CCDC33, Coiled-coil domain-containing protein 33 in Homo sapiens

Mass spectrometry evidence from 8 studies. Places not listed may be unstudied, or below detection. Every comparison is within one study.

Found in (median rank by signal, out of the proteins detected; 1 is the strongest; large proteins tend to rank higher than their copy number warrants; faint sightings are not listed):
- LPS141 cells; #810 of 6600 (1 study)
- A431 cells; #1400 of 7900 (1 study)
- SK-MEL-2 cells; #1400 of 8000 (1 study)
- BLM cells; #1600 of 7700 (1 study)
- NCI-H2030 cells; #1900 of 7900 (1 study)
- SK-MEL-147 cells; #1900 of 8000 (1 study)
- bronchoalveolar lavage fluid; #1500 of 4600 (1 study)
- kidney cortex; #1400 of 3100 (1 study)
- melanoma cells; #2500 of 7400 (1 study)

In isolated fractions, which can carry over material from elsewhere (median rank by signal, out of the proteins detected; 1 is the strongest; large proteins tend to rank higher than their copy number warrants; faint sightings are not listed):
- foreskin fibroblasts, cytoplasm; #820 of 5900 (1 study)

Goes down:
- human induced pluripotent stem cells 201B7 vs human dermal fibroblasts HDF1388 in culture | iPSC 201B7 vs parental dermal fibroblasts | 2.6× (n=3)

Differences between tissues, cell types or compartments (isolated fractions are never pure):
- laser-microdissected epithelial cells from human fallopian tube lesions and high-grade serous carcinoma | FOXJ1-positive vs FOXJ1-negative epithelium | 2.3× higher (n=25)

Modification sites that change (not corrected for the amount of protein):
- S698 phosphorylation (Q8N5R6): human RPE-1 retinal pigment epithelial cells | DYRK1A(WT)-SFB overexpression vs parental | 1.5× higher (n=4)